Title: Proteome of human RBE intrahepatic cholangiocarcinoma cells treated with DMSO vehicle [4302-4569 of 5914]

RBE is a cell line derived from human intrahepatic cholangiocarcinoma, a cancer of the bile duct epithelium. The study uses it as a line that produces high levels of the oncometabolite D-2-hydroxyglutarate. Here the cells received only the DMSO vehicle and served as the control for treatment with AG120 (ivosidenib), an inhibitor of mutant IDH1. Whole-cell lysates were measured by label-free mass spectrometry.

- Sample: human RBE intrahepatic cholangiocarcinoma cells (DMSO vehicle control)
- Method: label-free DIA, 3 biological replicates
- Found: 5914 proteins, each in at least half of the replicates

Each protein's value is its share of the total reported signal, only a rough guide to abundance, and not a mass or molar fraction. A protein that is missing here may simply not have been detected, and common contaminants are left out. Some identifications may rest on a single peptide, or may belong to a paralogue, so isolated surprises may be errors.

Gene name	Protein	Abundance (ppm)	Seen in
LRPAP1	Alpha-2-macroglobulin receptor-associated protein	35	3/3
RHOB	Rho-related GTP-binding protein RhoB	35	3/3
TBC1D9B	TBC1 domain family member 9B	35	3/3
SUGP1	SURP and G-patch domain-containing protein 1	35	3/3
NSD2	Histone-lysine N-methyltransferase NSD2	35	3/3
ERMP1	Endoplasmic reticulum metallopeptidase 1	34	3/3
CDIP1	Cell death-inducing p53-target protein 1	34	3/3
LYPLAL1	Lysophospholipase-like protein 1	34	3/3
AKAP17A	A-kinase anchor protein 17A	34	3/3
CDCA7L	Cell division cycle-associated 7-like protein	34	3/3
TCIRG1	V-type proton ATPase 116 kDa subunit a 3	34	3/3
PDHX	Pyruvate dehydrogenase protein X component, mitochondrial	34	3/3
ZDHHC5	Palmitoyltransferase ZDHHC5	34	3/3
PSMG4	Proteasome assembly chaperone 4	34	3/3
YTHDF3	YTH domain-containing family protein 3	34	3/3
ARFRP1	ADP-ribosylation factor-related protein 1	34	3/3
PPP1R10	Serine/threonine-protein phosphatase 1 regulatory subunit 10	34	3/3
UXS1	UDP-glucuronic acid decarboxylase 1	34	3/3
MLXIP	MLX-interacting protein	34	3/3
HIP1	Huntingtin-interacting protein 1	34	3/3
ARHGEF5	Rho guanine nucleotide exchange factor 5	34	3/3
WDR70	WD repeat-containing protein 70	34	3/3
TMA7	Translation machinery-associated protein 7	34	3/3
AKT3	RAC-gamma serine/threonine-protein kinase	34	2/3
CIB1	Calcium and integrin-binding protein 1	34	3/3
ASCC1	Activating signal cointegrator 1 complex subunit 1	34	3/3
URGCP	Up-regulator of cell proliferation	34	3/3
LCN2	Neutrophil gelatinase-associated lipocalin	34	3/3
POP5	Ribonuclease P/MRP protein subunit POP5	34	3/3
NAF1	H/ACA ribonucleoprotein complex non-core subunit NAF1	34	3/3
ZC3H13	Zinc finger CCCH domain-containing protein 13	34	3/3
MRPS6	Small ribosomal subunit protein bS6m	34	3/3
SCD	Stearoyl-CoA desaturase	34	3/3
PCYOX1	Prenylcysteine oxidase 1	34	3/3
AKAP10	A-kinase anchor protein 10, mitochondrial	34	3/3
PSME4	Proteasome activator complex subunit 4	34	3/3
KMT2C	Histone-lysine N-methyltransferase 2C	34	3/3
TCEA2	Transcription elongation factor A protein 2	34	2/3
NCAM1	Neural cell adhesion molecule 1	34	3/3
GGCX	Vitamin K-dependent gamma-carboxylase	34	3/3
SRCAP	Helicase SRCAP	34	3/3
BRCC3	Lys-63-specific deubiquitinase BRCC36	34	3/3
RUNDC1	RUN domain-containing protein 1	34	3/3
ETFDH	Electron transfer flavoprotein-ubiquinone oxidoreductase, mitochondrial	34	3/3
ABCC3	ATP-binding cassette sub-family C member 3	34	3/3
EML3	Echinoderm microtubule-associated protein-like 3	34	3/3
SIVA1	Apoptosis regulatory protein Siva	34	3/3
EPM2AIP1	EPM2A-interacting protein 1	34	3/3
POF1B	Protein POF1B	34	3/3
USP4	Ubiquitin carboxyl-terminal hydrolase 4	34	3/3
GTPBP6	Putative GTP-binding protein 6	34	3/3
TMEM131	Transmembrane protein 131	34	3/3
GLRX	Glutaredoxin-1	34	3/3
ABCC10	ATP-binding cassette sub-family C member 10	34	3/3
ADAM17	Disintegrin and metalloproteinase domain-containing protein 17	34	3/3
GOLM2	Protein GOLM2	34	3/3
LSM7	U6 snRNA-associated Sm-like protein LSm7	34	3/3
TRPT1	tRNA 2'-phosphotransferase 1	34	3/3
RNF128	E3 ubiquitin-protein ligase RNF128	34	2/3
PIH1D1	PIH1 domain-containing protein 1	34	3/3
DCPS	m7GpppX diphosphatase	34	3/3
TGFB1	Transforming growth factor beta-1 proprotein	34	3/3
ERCC6L	DNA excision repair protein ERCC-6-like	34	3/3
EPB41L5	Band 4.1-like protein 5	34	3/3
RPP38	Ribonuclease P protein subunit p38	34	3/3
SMG9	Nonsense-mediated mRNA decay factor SMG9	34	3/3
RAB22A	Ras-related protein Rab-22A	34	3/3
KBTBD4	Kelch repeat and BTB domain-containing protein 4	34	3/3
CARS2	Probable cysteine--tRNA ligase, mitochondrial	34	3/3
CLK2	Dual specificity protein kinase CLK2	33	3/3
CHAF1A	Chromatin assembly factor 1 subunit A	33	3/3
VPS4B	Vacuolar protein sorting-associated protein 4B	33	3/3
GTF2H3	General transcription factor IIH subunit 3	33	3/3
QPCTL	Glutaminyl-peptide cyclotransferase-like protein	33	3/3
ACSS2	Acetyl-coenzyme A synthetase, cytoplasmic	33	3/3
SLC20A1	Sodium-dependent phosphate transporter 1	33	3/3
SLU7	Pre-mRNA-splicing factor SLU7	33	3/3
MAP3K7	Mitogen-activated protein kinase kinase kinase 7	33	3/3
COQ7	NADPH-dependent 3-demethoxyubiquinone 3-hydroxylase, mitochondrial	33	3/3
MRPL34	Large ribosomal subunit protein bL34m	33	3/3
METTL2A	tRNA N(3)-cytidine methyltransferase METTL2A	33	3/3
SFXN5	Sideroflexin-5	33	3/3
PBDC1	Protein PBDC1	33	2/3
ZNF593	Zinc finger protein 593	33	3/3
COX7A2L	Cytochrome c oxidase subunit 7A2-like, mitochondrial	33	3/3
ZMYM1	Zinc finger MYM-type protein 1	33	3/3
CEP63	Centrosomal protein of 63 kDa	33	3/3
GEMIN8	Gem-associated protein 8	33	3/3
ACBD6	Acyl-CoA-binding domain-containing protein 6	33	3/3
CRYL1	Lambda-crystallin homolog	33	3/3
CDC42EP4	Cdc42 effector protein 4	33	3/3
IRAK4	Interleukin-1 receptor-associated kinase 4	33	3/3
MAPRE2	Microtubule-associated protein RP/EB family member 2	33	3/3
LGALS8	Galectin-8	33	3/3
PECR	Peroxisomal trans-2-enoyl-CoA reductase	33	3/3
MLKL	Mixed lineage kinase domain-like protein	33	3/3
POGLUT3	Protein O-glucosyltransferase 3	33	3/3
THAP12	52 kDa repressor of the inhibitor of the protein kinase	33	3/3
RAI14	Ankycorbin	33	3/3
MED15	Mediator of RNA polymerase II transcription subunit 15	33	3/3
COG5	Conserved oligomeric Golgi complex subunit 5	33	3/3
MORF4L1	Mortality factor 4-like protein 1	33	3/3
ALDH6A1	Methylmalonate-semialdehyde/malonate-semialdehyde dehydrogenase [acylating], mitochondrial	33	3/3
BRD1	Bromodomain-containing protein 1	33	3/3
QSER1	Glutamine and serine-rich protein 1	33	3/3
AMBRA1	Activating molecule in BECN1-regulated autophagy protein 1	33	2/3
SPG7	Mitochondrial inner membrane m-AAA protease component paraplegin	33	3/3
DDX51	ATP-dependent RNA helicase DDX51	33	3/3
P4HTM	Transmembrane prolyl 4-hydroxylase	33	3/3
AK4	Adenylate kinase 4, mitochondrial	33	2/3
SCFD2	Sec1 family domain-containing protein 2	33	3/3
GSTT2B	Glutathione S-transferase theta-2B	33	3/3
PRADC1	Protease-associated domain-containing protein 1	33	3/3
CDC42BPA	Serine/threonine-protein kinase MRCK alpha	33	3/3
FEM1B	Protein fem-1 homolog B	33	3/3
PRRC2A	Protein PRRC2A	33	3/3
TNIP1	TNFAIP3-interacting protein 1	33	3/3
POLA1	DNA polymerase alpha catalytic subunit	33	2/3
LAMP1	Lysosome-associated membrane glycoprotein 1	33	3/3
NEO1	Neogenin	33	3/3
ATG2A	Autophagy-related protein 2 homolog A	33	3/3
EPN3	Epsin-3	33	3/3
GMEB1	Glucocorticoid modulatory element-binding protein 1	33	3/3
RPS6KA1	Ribosomal protein S6 kinase alpha-1	33	3/3
APLP2	Amyloid beta precursor like protein 2	33	3/3
ANKLE2	Ankyrin repeat and LEM domain-containing protein 2	33	3/3
COPS7B	COP9 signalosome complex subunit 7b	33	3/3
SRSF2	Serine/arginine-rich splicing factor 2	33	3/3
VIPAS39	Spermatogenesis-defective protein 39 homolog	33	3/3
KIF15	Kinesin-like protein KIF15	33	3/3
TSG101	Tumor susceptibility gene 101 protein	33	3/3
CA2	Carbonic anhydrase 2	33	3/3
JUND	Transcription factor JunD	33	3/3
TMEM50A	Transmembrane protein 50A	33	3/3
SGF29	SAGA-associated factor 29	33	3/3
UBE2K	Ubiquitin-conjugating enzyme E2 K	33	3/3
STX17	Syntaxin-17	33	3/3
TMEM123	Porimin	33	3/3
GPD1L	Glycerol-3-phosphate dehydrogenase 1-like protein	33	3/3
COPS2	COP9 signalosome complex subunit 2	33	3/3
KDM4B	Lysine-specific demethylase 4B	33	3/3
GTF2B	Transcription initiation factor IIB	33	3/3
NAA40	N-alpha-acetyltransferase 40	33	3/3
TBCEL	Tubulin-specific chaperone cofactor E-like protein	33	3/3
NAA30	N-alpha-acetyltransferase 30	33	3/3
CCDC93	Coiled-coil domain-containing protein 93	33	3/3
EXOC5	Exocyst complex component 5	33	3/3
PTRH1	Peptidyl-tRNA hydrolase	33	3/3
G6PC3	Glucose-6-phosphatase 3	33	3/3
SFN	14-3-3 protein sigma	33	3/3
RAB1A	Ras-related protein Rab-1A	32	3/3
TMX4	Thioredoxin-related transmembrane protein 4	32	3/3
ROMO1	Reactive oxygen species modulator 1	32	3/3
CNOT10	CCR4-NOT transcription complex subunit 10	32	3/3
MFAP1	Microfibrillar-associated protein 1	32	3/3
CTSH	Pro-cathepsin H	32	3/3
BET1	BET1 homolog	32	3/3
GNL3L	Guanine nucleotide-binding protein-like 3-like protein	32	3/3
C19orf47	Uncharacterized protein C19orf47	32	3/3
RMC1	Regulator of MON1-CCZ1 complex	32	3/3
ATP7A	Copper-transporting ATPase 1	32	2/3
PRKCD	Protein kinase C delta type	32	3/3
ELOVL7	Very long chain fatty acid elongase 7	32	3/3
ANKRD13A	Ankyrin repeat domain-containing protein 13A	32	3/3
CPNE8	Copine-8	32	3/3
CDK2AP1	Cyclin-dependent kinase 2-associated protein 1	32	3/3
DHPS	Deoxyhypusine synthase	32	3/3
JMJD1C	Probable JmjC domain-containing histone demethylation protein 2C	32	3/3
LRRIQ3	Leucine-rich repeat and IQ domain-containing protein 3	32	3/3
NUP160	Nuclear pore complex protein Nup160	32	3/3
GGPS1	Geranylgeranyl pyrophosphate synthase	32	3/3
DHCR7	7-dehydrocholesterol reductase	32	3/3
BCL2L11	Bcl-2-like protein 11	32	2/3
INTS6	Integrator complex subunit 6	32	3/3
TMF1	TATA element modulatory factor	32	3/3
LRP1	Prolow-density lipoprotein receptor-related protein 1	32	3/3
NUF2	Kinetochore protein Nuf2	32	3/3
CRIP1	Cysteine-rich protein 1	32	3/3
KDM2A	Lysine-specific demethylase 2A	32	3/3
GSKIP	GSK3B-interacting protein	32	3/3
XAB2	Pre-mRNA-splicing factor SYF1	32	3/3
TRIM65	E3 ubiquitin-protein ligase TRIM65	32	3/3
KIF1B	Kinesin-like protein KIF1B	32	3/3
URB1	Nucleolar pre-ribosomal-associated protein 1	32	3/3
RHEB	GTP-binding protein Rheb	32	3/3
DCAF16	DDB1- and CUL4-associated factor 16	32	3/3
BRAP	BRCA1-associated protein	32	3/3
SNX30	Sorting nexin-30	32	3/3
SPAST	Spastin	32	3/3
RPP14	Ribonuclease P protein subunit p14	32	3/3
ARHGDIB	Rho GDP-dissociation inhibitor 2	32	3/3
SP1	Transcription factor Sp1	32	3/3
MED19	Mediator of RNA polymerase II transcription subunit 19	32	3/3
GLMN	Glomulin	32	3/3
PIN4	Peptidyl-prolyl cis-trans isomerase NIMA-interacting 4	32	3/3
KYNU	Kynureninase	32	3/3
PPP1R12C	Protein phosphatase 1 regulatory subunit 12C	32	3/3
IGF1R	Insulin-like growth factor 1 receptor	32	3/3
NVL	Nuclear valosin-containing protein-like	32	3/3
ATM	Serine-protein kinase ATM	32	3/3
PDCL	Phosducin-like protein	32	3/3
EFNB1	Ephrin-B1	32	3/3
FNDC3A	Fibronectin type-III domain-containing protein 3A	32	3/3
ZNF618	Zinc finger protein 618	32	3/3
ATR	Serine/threonine-protein kinase ATR	32	3/3
C19orf25	UPF0449 protein C19orf25	32	3/3
VSIR	V-type immunoglobulin domain-containing suppressor of T-cell activation	32	3/3
GNAI1	Guanine nucleotide-binding protein G(i) subunit alpha-1	32	3/3
TEX10	Testis-expressed protein 10	31	3/3
IST1	IST1 homolog	31	3/3
MLPH	Melanophilin	31	3/3
RANBP3	Ran-binding protein 3	31	3/3
TRIM38	E3 ubiquitin-protein ligase TRIM38	31	3/3
RSRC1	Serine/Arginine-related protein 53	31	3/3
TBCK	TBC domain-containing protein kinase-like protein	31	3/3
MRPS34	Small ribosomal subunit protein mS34	31	3/3
NLRX1	NLR family member X1	31	2/3
CSNK1G3	Casein kinase I isoform gamma-3	31	2/3
DYNC2I2	Cytoplasmic dynein 2 intermediate chain 2	31	3/3
DERL2	Derlin-2	31	3/3
MAFF	Transcription factor MafF	31	3/3
SHARPIN	Sharpin	31	3/3
COQ9	Ubiquinone biosynthesis protein COQ9, mitochondrial	31	3/3
CHCHD10	Coiled-coil-helix-coiled-coil-helix domain-containing protein 10, mitochondrial	31	3/3
CYFIP2	Cytoplasmic FMR1-interacting protein	31	2/3
MKLN1	Muskelin	31	3/3
NUP42	Nucleoporin NUP42	31	3/3
UBA52	Ubiquitin-ribosomal protein eL40 fusion protein	31	3/3
ATPAF1	ATP synthase mitochondrial F1 complex assembly factor 1	31	3/3
TMEM63B	Mechanosensitive cation channel TMEM63B	31	3/3
OTUD7B	OTU domain-containing protein 7B	31	3/3
TAF4	Transcription initiation factor TFIID subunit 4	31	3/3
TACC3	Transforming acidic coiled-coil-containing protein 3	31	3/3
MINK1	Misshapen-like kinase 1	31	3/3
RAP1GDS1	Rap1 GTPase-GDP dissociation stimulator 1	31	3/3
BLOC1S1	Biogenesis of lysosome-related organelles complex 1 subunit 1	31	3/3
GTPBP3	5-taurinomethyluridine-[tRNA] synthase subunit GTPB3, mitochondrial	31	3/3
MED24	Mediator of RNA polymerase II transcription subunit 24	31	3/3
CACTIN	Splicing factor Cactin	31	3/3
MEF2A	Myocyte-specific enhancer factor 2A	31	3/3
GOLGA5	Golgin subfamily A member 5	31	3/3
ATRX	Transcriptional regulator ATRX	31	3/3
KIF3A	Kinesin-like protein KIF3A	31	3/3
YIPF2	Protein YIPF2	31	3/3
LMCD1	LIM and cysteine-rich domains protein 1	31	3/3
LPCAT4	Lysophospholipid acyltransferase LPCAT4	31	3/3
ABCB8	Mitochondrial potassium channel ATP-binding subunit	31	3/3
MED23	Mediator of RNA polymerase II transcription subunit 23	31	3/3
GMPR2	GMP reductase 2	31	3/3
DICER1	Endoribonuclease Dicer	31	3/3
TMPPE	Transmembrane protein with metallophosphoesterase domain	31	3/3
ZNF579	Zinc finger protein 579	31	3/3
HEATR5A	HEAT repeat-containing protein 5A	31	3/3
DHX33	ATP-dependent RNA helicase DHX33	31	3/3
CARD19	Caspase recruitment domain-containing protein 19	31	3/3
IFT57	Intraflagellar transport protein 57 homolog	31	3/3
CES1	Liver carboxylesterase 1	31	2/3
GOSR1	Golgi SNAP receptor complex member 1	31	3/3
CRIPT	Cysteine-rich PDZ-binding protein	31	2/3
PAXIP1	PAX-interacting protein 1	30	3/3
TXLNG	Gamma-taxilin	30	3/3
ASF1A	Histone chaperone ASF1A	30	3/3
TRIR	Telomerase RNA component interacting RNase	30	3/3
DHX16	Pre-mRNA-splicing factor ATP-dependent RNA helicase DHX16	30	3/3
RAD23B	UV excision repair protein RAD23 homolog B	30	3/3
FMNL3	Formin-like protein 3	30	3/3
RMI2	RecQ-mediated genome instability protein 2	30	3/3
MOCS2	Molybdopterin synthase catalytic subunit	30	3/3